Title: GLYMA_10G013400 (Vacuolar protein sorting-associated protein 51 homolog) in Glycine max

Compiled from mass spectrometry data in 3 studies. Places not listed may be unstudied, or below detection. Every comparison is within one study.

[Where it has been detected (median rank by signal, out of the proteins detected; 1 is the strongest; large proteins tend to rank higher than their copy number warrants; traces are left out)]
seed: rank 2200 of 3500 (1 study)
root: rank 2700 of 5500 (1 study)
leaf: rank 3400 of 7200 (1 study)